**ttr-48 (TransThyretin-Related family domain) in Caenorhabditis elegans**

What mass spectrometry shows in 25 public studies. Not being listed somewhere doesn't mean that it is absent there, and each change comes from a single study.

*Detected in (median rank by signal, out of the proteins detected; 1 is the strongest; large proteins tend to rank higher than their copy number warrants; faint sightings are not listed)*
  whole worm [rank 300 of 1400 (1 study)]
  dauer larva [rank 750 of 3100 (1 study)]
  whole organism [rank 930 of 4100 (6 studies, 350 to 3200)]
  adult worm [rank 720 of 2100 (1 study)]
  larva [rank 1000 of 3300 (1 study)]
  whole body [rank 1200 of 4700 (7 studies, 450 to 2400)]
  whole animal [rank 1400 of 4700 (4 studies, 760 to 1900)]
  intestine [rank 1100 of 2100 (1 study)]
  gonad [rank 1300 of 2500 (1 study)]
  young adult [rank 2300 of 5200 (2 studies, 900 to 3700)]

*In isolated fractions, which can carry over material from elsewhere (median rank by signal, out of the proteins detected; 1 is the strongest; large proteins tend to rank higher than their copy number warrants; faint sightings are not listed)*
  whole-animal lysate, soluble fraction [rank 400 of 4000 (1 study)]

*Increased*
  single whole adult Caenorhabditis elegans worms; adult day 10 vs adult day 1: 2.8× (n=10)
  single whole adult Caenorhabditis elegans worms; adult day 5 vs adult day 1: 1.8× (n=11)
  insoluble protein aggregates from Caenorhabditis elegans; day 6 vs day 0, wild type: 2.3× (n=3)
  insoluble fraction of lysate from non-synchronized hsp-17 deletion Caenorhabditis elegans heated at 37 °C; added Sip1 vs no added chaperone: 12× (n=4)
  whole adult C. elegans worms; day 5 vs day 1 of adulthood, wild type: 1.9× (n=4)
  whole adult C. elegans worms; daf-2(e1370) vs wild type, both at day 15 of adulthood: 3.8× (n=4)
  whole adult Caenorhabditis elegans worms fed E. coli HT115; adult day 12 vs adult day 2, both control RNAi: 2.8× (n=5)

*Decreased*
  single whole aged Caenorhabditis elegans worms; mobility class C vs mobility class A: 3.6× (n=10)
  single whole aged Caenorhabditis elegans worms; mobility class C vs mobility class B: 3.5× (n=10)